Title: RPS2 (Small ribosomal subunit protein uS5) in Equus caballus

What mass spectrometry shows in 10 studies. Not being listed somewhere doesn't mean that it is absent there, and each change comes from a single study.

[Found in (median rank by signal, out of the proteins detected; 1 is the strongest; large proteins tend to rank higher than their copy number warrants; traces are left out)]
  endometrium  no. 25 of 2000 (1 study)
  articular cartilage  no. 320 of 3000 (1 study)
  yolk sac fluid  no. 180 of 660 (1 study)
  dental pulp  no. 220 of 880 (1 study)
  right ventricle  no. 670 of 4600 (1 study)
  myofibroblasts  no. 570 of 3200 (1 study)
  superficial digital flexor tendon  no. 760 of 4600 (1 study)
  left ventricle  no. 920 of 3600 (2 studies, 530 to 1300)
  synovial fluid  no. 420 of 670 (1 study)
  common digital extensor tendon  no. 1000 of 3800 (1 study)
  right atrium  no. 1000 of 3900 (2 studies, 700 to 1400)
  deep digital flexor tendon  no. 1300 of 3900 (1 study)
  left atrium  no. 1100 of 3100 (3 studies, 790 to 1200)

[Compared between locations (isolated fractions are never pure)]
  Equus caballus; superficial digital flexor tendon vs common digital extensor tendon: 1.5x higher (n=19)